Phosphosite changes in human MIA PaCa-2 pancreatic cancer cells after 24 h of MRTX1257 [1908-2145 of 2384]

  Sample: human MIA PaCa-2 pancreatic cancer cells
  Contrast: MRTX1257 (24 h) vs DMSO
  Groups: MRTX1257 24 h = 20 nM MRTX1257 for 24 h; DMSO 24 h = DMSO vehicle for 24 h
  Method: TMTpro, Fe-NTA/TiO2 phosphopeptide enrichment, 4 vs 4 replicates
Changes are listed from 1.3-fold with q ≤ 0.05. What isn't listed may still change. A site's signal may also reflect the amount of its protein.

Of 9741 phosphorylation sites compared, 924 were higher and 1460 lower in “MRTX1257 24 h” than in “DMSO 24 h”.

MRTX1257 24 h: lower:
Symbol	Residue	Accession	Fold	Consistent replicates
RNF169	S427	Q8NCN4	1.5-fold	4/4
GRAMD1B	T56	Q3KR37	1.5-fold	4/4
TACC3	T59	Q9Y6A5	1.5-fold	4/4
DPYSL2	T512	Q16555	1.5-fold	4/4
NAA30	S199	Q147X3	1.5-fold	4/4
U2SURP	S67	O15042	1.5-fold	4/4
CDC23	T596	Q9UJX2	1.5-fold	4/4
WASHC2A	S1114	Q641Q2	1.5-fold	4/4
TROAP	S98	Q12815	1.5-fold	4/4
DNMT1	S154	P26358	1.5-fold	4/4
LMNA	S403	P02545	1.5-fold	4/4
TGOLN2	S70	O43493	1.5-fold	4/4
SKA3	T190	Q8IX90	1.5-fold	4/4
FBXO46	S240	Q6PJ61	1.5-fold	4/4
CHAF1A	S203	Q13111	1.5-fold	4/4
YAP1	S340	P46937	1.5-fold	4/4
MKI67	T1233	P46013	1.5-fold	4/4
MAP4	S825	P27816	1.5-fold	4/4
PTPN12	S468	Q05209	1.5-fold	4/4
FKBP3	S152	Q00688	1.5-fold	4/4
ZNF106	S1370	Q9H2Y7	1.5-fold	4/4
CHAF1B	S410	Q13112	1.5-fold	4/4
SETX	S947	Q7Z333	1.5-fold	4/4
RIOK1	S21	Q9BRS2	1.5-fold	4/4
SYNM	S592	O15061	1.5-fold	4/4
AHNAK2	T228	Q8IVF2	1.5-fold	4/4
YEATS2	S118	Q9ULM3	1.5-fold	4/4
NOLC1	S538	Q14978	1.5-fold	4/4
NUMA1	S1724	Q14980	1.5-fold	4/4
ARHGAP5	S1202	Q13017	1.5-fold	4/4
ZYX	S344	Q15942	1.5-fold	4/4
BUB1	S596	O43683	1.5-fold	4/4
BOD1L1	S2905	Q8NFC6	1.5-fold	4/4
SART1	S448	O43290	1.5-fold	4/4
ZBTB21	T1005	Q9ULJ3	1.5-fold	4/4
RTN4	S121	Q9NQC3	1.5-fold	4/4
BRMS1	S237	Q9HCU9	1.5-fold	4/4
TBC1D13	S184	Q9NVG8	1.5-fold	4/4
UBAP2	S473	Q5T6F2	1.5-fold	4/4
TMEM245	S15	Q9H330	1.5-fold	4/4
ILRUN	S215	Q9H6K1	1.5-fold	4/4
NUFIP2	S572	Q7Z417	1.5-fold	4/4
CDC42EP4	S142	Q9H3Q1	1.5-fold	4/4
BRAF	S151	P15056	1.5-fold	4/4
TOR4A	T89	Q9NXH8	1.5-fold	4/4
KMT2D	S2274	O14686	1.5-fold	4/4
WDR62	S1144	O43379	1.5-fold	4/4
STRIP1	S63	Q5VSL9	1.5-fold	4/4
DDX20	S48	Q9UHI6	1.5-fold	4/4
EIF4EBP1	S101	Q13541	1.5-fold	4/4
TACC3	S250	Q9Y6A5	1.5-fold	4/4
MACIR	S25	Q96GV9	1.5-fold	4/4
TBKBP1	S335	A7MCY6	1.5-fold	4/4
SSRP1	S621	Q08945	1.5-fold	4/4
SYAP1	S313	Q96A49	1.5-fold	4/4
SMARCAD1	T71	Q9H4L7	1.5-fold	4/4
ATXN2	S772	Q99700	1.5-fold	4/4
NUFIP2	T571	Q7Z417	1.5-fold	4/4
MKI67	T328	P46013	1.5-fold	4/4
CCAR2	S124	Q8N163	1.5-fold	4/4
CHAMP1	S344	Q96JM3	1.5-fold	4/4
CAD	S1859	P27708	1.5-fold	4/4
SPAG9	S265	O60271	1.5-fold	4/4
BRCA1	S1336	P38398	1.5-fold	4/4
ATG2B	S255	Q96BY7	1.5-fold	4/4
WDCP	S468	Q9H6R7	1.5-fold	4/4
DYNC1LI1	S516	Q9Y6G9	1.5-fold	4/4
MCM4	S131	P33991	1.5-fold	4/4
HTT	S1199	P42858	1.5-fold	4/4
SNRPC	S17	P09234	1.5-fold	4/4
OSBPL8	T39	Q9BZF1	1.5-fold	4/4
PTPN12	S673	Q05209	1.4-fold	4/4
NOP2	S58	P46087	1.4-fold	4/4
FHOD1	S358	Q9Y613	1.4-fold	4/4
NCOR1	T568	O75376	1.4-fold	4/4
BUB1B	S676	O60566	1.4-fold	4/4
XRCC1	S266	P18887	1.4-fold	4/4
KDM5C	S1359	P41229	1.4-fold	4/4
Q6ZSR9	S93	Q6ZSR9	1.4-fold	4/4
NUP214	T1312	P35658	1.4-fold	4/4
BRPF1	T145	P55201	1.4-fold	4/4
DCP2	S284	Q8IU60	1.4-fold	4/4
RMI1	S292	Q9H9A7	1.4-fold	4/4
TPRN	S241	Q4KMQ1	1.4-fold	4/4
RPS6KB1	S447	P23443	1.4-fold	4/4
INCENP	T292	Q9NQS7	1.4-fold	4/4
MTA3	S519	Q9BTC8	1.4-fold	4/4
LIG3	S242	P49916	1.4-fold	4/4
CENPT	T27	Q96BT3	1.4-fold	4/4
SMARCD2	S203	Q92925	1.4-fold	4/4
TMEM131	S1863	Q92545	1.4-fold	4/4
KIAA1671	S1488	Q9BY89	1.4-fold	4/4
ELAC2	S199	Q9BQ52	1.4-fold	4/4
SEC16A	S29	O15027	1.4-fold	4/4
DSN1	S57	Q9H410	1.4-fold	4/4
CAVIN2	S293	O95810	1.4-fold	4/4
SLC4A1AP	S90	Q9BWU0	1.4-fold	4/4
PRCC	S241	Q92733	1.4-fold	4/4
RIF1	S2393	Q5UIP0	1.4-fold	4/4
DPYSL2	T509	Q16555	1.4-fold	4/4
CLASP2	S1029	O75122	1.4-fold	4/4
KIF5B	S933	P33176	1.4-fold	4/4
SBNO1	S794	A3KN83	1.4-fold	4/4
ASPM	S425	Q8IZT6	1.4-fold	4/4
USP42	S936	Q9H9J4	1.4-fold	4/4
TNS3	S850	Q68CZ2	1.4-fold	4/4
PCGF6	S115	Q9BYE7	1.4-fold	4/4
CLIP1	T182	P30622	1.4-fold	4/4
PRRC2A	S1670	P48634	1.4-fold	4/4
ATXN2	S784	Q99700	1.4-fold	4/4
NMT1	S47	P30419	1.4-fold	4/4
POLR3C	S33	Q9BUI4	1.4-fold	4/4
EPN1	S435	Q9Y6I3	1.4-fold	4/4
SEC16A	S1964	O15027	1.4-fold	4/4
TTC28	S2108	Q96AY4	1.4-fold	4/4
CAMSAP1	S575	Q5T5Y3	1.4-fold	4/4
PWP1	T86	Q13610	1.4-fold	4/4
ACIN1	S1161	Q9UKV3	1.4-fold	4/4
BACC1	T161	Q8IXM2	1.4-fold	4/4
FOSL2	S120	P15408	1.4-fold	4/4
PHF20	S902	Q9BVI0	1.4-fold	4/4
RBL2	S662	Q08999	1.4-fold	4/4
HIVEP3	S1964	Q5T1R4	1.4-fold	4/4
RGL2	S13	O15211	1.4-fold	4/4
TASOR2	S1087	Q5VWN6	1.4-fold	4/4
MPHOSPH10	S242	O00566	1.4-fold	4/4
MED1	S1192	Q15648	1.4-fold	4/4
PPP1R35	S87	Q8TAP8	1.4-fold	4/4
YLPM1	S756	P49750	1.4-fold	4/4
HNRNPA2B1	S85	P22626	1.4-fold	4/4
ERCC6L	S807	Q2NKX8	1.4-fold	4/4
MAP4	S358	P27816	1.4-fold	4/4
CEP170B	T975	Q9Y4F5	1.4-fold	4/4
TPX2	T147	Q9ULW0	1.4-fold	4/4
RIF1	S2205	Q5UIP0	1.4-fold	4/4
EZH2	S380	Q15910	1.4-fold	4/4
LRRFIP1	S521	Q32MZ4	1.4-fold	4/4
MAP7D3	S461	Q8IWC1	1.4-fold	4/4
NOP58	S514	Q9Y2X3	1.4-fold	4/4
ASPSCR1	S275	Q9BZE9	1.4-fold	4/4
UNG	T60	P13051	1.4-fold	4/4
CASC3	S66	O15234	1.4-fold	4/4
LARP4	S583	Q71RC2	1.4-fold	4/4
GTF3C1	S751	Q12789	1.4-fold	4/4
VCL	S288	P18206	1.4-fold	4/4
TRIOBP	S1955	Q9H2D6	1.4-fold	4/4
ADD2	S613	P35612	1.4-fold	4/4
SEC16A	S314	O15027	1.4-fold	4/4
MYO9B	S1115	Q13459	1.4-fold	4/4
NFIC	S322	P08651	1.4-fold	4/4
CASP2	S340	P42575	1.4-fold	4/4
ESCO1	S200	Q5FWF5	1.4-fold	4/4
NOLC1	S622	Q14978	1.4-fold	4/4
DYNC1LI2	S407	O43237	1.4-fold	4/4
DOT1L	S1246	Q8TEK3	1.4-fold	4/4
DENND4C	S1225	Q5VZ89	1.4-fold	4/4
MRTFA	S6	Q969V6	1.4-fold	4/4
LEO1	S205	Q8WVC0	1.4-fold	4/4
FUS	S221	P35637	1.4-fold	4/4
RPL12	S38	P30050	1.4-fold	4/4
PAK4	S291	O96013	1.4-fold	4/4
MYBBP1A	S1267	Q9BQG0	1.4-fold	4/4
IQSEC1	S417	Q6DN90	1.4-fold	4/4
ZNF217	S662	O75362	1.4-fold	4/4
BAZ2B	T2014	Q9UIF8	1.4-fold	4/4
PHF2	S655	O75151	1.4-fold	4/4
LARP4B	S451	Q92615	1.4-fold	4/4
UBAP2L	S608	Q14157	1.4-fold	4/4
CDK12	S228	Q9NYV4	1.4-fold	4/4
ZNF367	S310	Q7RTV3	1.4-fold	4/4
ANLN	S661	Q9NQW6	1.4-fold	4/4
MYBBP1A	S1232	Q9BQG0	1.4-fold	4/4
PNN	S658	Q9H307	1.4-fold	4/4
KIF22	T463	Q14807	1.4-fold	4/4
UHRF2	S95	Q96PU4	1.4-fold	4/4
TSC2	S1155	P49815	1.4-fold	4/4
FOSL2	S19	P15408	1.4-fold	4/4
MBD3	S85	O95983	1.4-fold	4/4
SEC16A	S1356	O15027	1.4-fold	4/4
TBC1D1	T652	Q86TI0	1.4-fold	4/4
PRAG1	S782	Q86YV5	1.4-fold	4/4
NHSL3	S862	Q9P206	1.4-fold	4/4
PSMF1	S153	Q92530	1.4-fold	4/4
SRRM2	T983	Q9UQ35	1.4-fold	4/4
NEK3	T479	P51956	1.4-fold	4/4
MTA2	S433	O94776	1.4-fold	4/4
ZC3H8	S59	Q8N5P1	1.4-fold	4/4
WNK1	S19	Q9H4A3	1.4-fold	4/4
LRRC41	S276	Q15345	1.4-fold	4/4
MBP	S19	P02686	1.4-fold	4/4
C9orf40	S76	Q8IXQ3	1.4-fold	4/4
SETX	S1366	Q7Z333	1.4-fold	4/4
DPM1	S21	O60762	1.4-fold	4/4
CEP250	S2332	Q9BV73	1.4-fold	4/4
NOP2	S812	P46087	1.4-fold	4/4
ERF	S489	P50548	1.4-fold	4/4
PRRC2B	S556	Q5JSZ5	1.4-fold	4/4
USP6NL	S576	Q92738	1.4-fold	4/4
FOXM1	S610	Q08050	1.4-fold	4/4
HJURP	S185	Q8NCD3	1.4-fold	4/4
SYDE1	S645	Q6ZW31	1.4-fold	4/4
TNRC18	S2033	O15417	1.4-fold	4/4
SRRM2	T1434	Q9UQ35	1.4-fold	4/4
ZC3HC1	S344	Q86WB0	1.4-fold	4/4
FLNB	S983	O75369	1.4-fold	4/4
FBH1	S124	Q8NFZ0	1.4-fold	4/4
EIF2AK3	S555	Q9NZJ5	1.4-fold	4/4
SLC4A7	S84	Q9Y6M7	1.4-fold	4/4
DOCK11	S1208	Q5JSL3	1.4-fold	4/4
CHAF1A	S951	Q13111	1.4-fold	4/4
BEGAIN	S455	Q9BUH8	1.4-fold	4/4
CAPRIN2	S660	Q6IMN6	1.4-fold	4/4
NFIC	S323	P08651	1.4-fold	4/4
MCM3	S711	P25205	1.4-fold	4/4
REV1	S1108	Q9UBZ9	1.4-fold	4/4
MARK3	S400	P27448	1.4-fold	4/4
SETD2	S754	Q9BYW2	1.4-fold	4/4
CDCA2	S400	Q69YH5	1.4-fold	4/4
FERMT2	S666	Q96AC1	1.4-fold	4/4
CTDSPL2	S134	Q05D32	1.4-fold	4/4
MAP4	S580	P27816	1.4-fold	4/4
BCR	S122	P11274	1.4-fold	4/4
ARPC5L	S64	Q9BPX5	1.4-fold	4/4
MGA	S449	Q8IWI9	1.4-fold	4/4
BCL3	S374	P20749	1.4-fold	4/4
DYNC1LI1	S510	Q9Y6G9	1.4-fold	4/4
LENG8	S351	Q96PV6	1.4-fold	4/4
ABL2	S936	P42684	1.4-fold	4/4
VIM	S73	P08670	1.4-fold	4/4
AFDN	T1211	P55196	1.4-fold	4/4
PHF2	S625	O75151	1.4-fold	4/4
MAP7D1	S410	Q3KQU3	1.4-fold	4/4
ARHGAP5	S1195	Q13017	1.4-fold	4/4
KANSL1	S249	Q7Z3B3	1.4-fold	4/4
TRIO	S2492	O75962	1.4-fold	4/4
WRNIP1	S75	Q96S55	1.4-fold	4/4
DCAF12	S15	Q5T6F0	1.4-fold	4/4
HPS5	S563	Q9UPZ3	1.4-fold	4/4